## Amino acids, nucleosides and related metabolites in fasting serum of healthy human adults

Fasting blood was drawn from healthy adult volunteers at a hospital in China, and the serum was analysed by targeted liquid chromatography–tandem mass spectrometry. The panel covers amino acids, nucleosides and related small polar metabolites, each quantified against calibration standards. These volunteers served as controls in a study of gallstone patients.

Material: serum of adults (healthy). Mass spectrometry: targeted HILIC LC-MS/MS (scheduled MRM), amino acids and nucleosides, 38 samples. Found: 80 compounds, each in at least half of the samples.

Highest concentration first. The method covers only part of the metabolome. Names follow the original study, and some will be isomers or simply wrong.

Glutamine
Lysine
Uric acid
Alanine
Valine
Leucine
Proline
Threonine
Phenylalanine
Tyrosine
Serine
Tryptophan
Glutamic acid
Taurine
Cystine
Isoleucine
Carnitine
Asparagine
Betaine
Creatinine
Ornithine
Histidine
Methionine
Creatine
Citrulline
Xanthine
Hypoxanthine
Hydroxyproline
Choline
2-Aminobutyric acid
Kynurenine
Uridine
Pseudouridine
beta-Alanine
Norvaline
Homoarginine
SDMA
Ergothioneine
3-Aminobutanoic acid
Ethanolamine
Guanidoacetic acid
Phenylacetylglutamine
Indoleacetic acid
3-Methylhistidine
Pipecolic acid
N-Acetylornithine
N1-Methyl-2-pyridone-5-carboxamide
Trimethylamine N-oxide
Serotonin
2-Pyrrolidinone
Glycyl-valine
N-Acetylalanine
Dihydrouridine
N-Acetylthreonine
Methionine sulfoxide
Thyroxine
Trigonelline
N6-Acetyllysine
Dimethylglycine
4-Guanidinobutanoic acid
N-Acetyl-beta-alanine
Pantothenic acid
1-Methylinosine
1-Methylguanosine
N-Acetyltyrosine
N-alpha-Acetylarginine
S-Adenosylhomocysteine
Cytidine
5'-Methylthioadenosine
4-Acetamidobutanoic acid
1-Methylnicotinamide
Uracil
N2,N2-Dimethylguanosine
N-Acetylglutamine
2'-O-Methyluridine
7-Methylguanine
N-Acetylhistidine
4-Pyridoxic acid
Leucyl-glycine
Tryptamine

Glutamine, lysine, uric acid and alanine lead the list, and the essential and branched-chain amino acids follow, much as expected for human serum. Dietary and microbial metabolites such as trimethylamine N-oxide and ergothioneine sit far lower. The healthy group has 38 samples, but the study reports 33 healthy controls, so some samples may be repeats from the same people.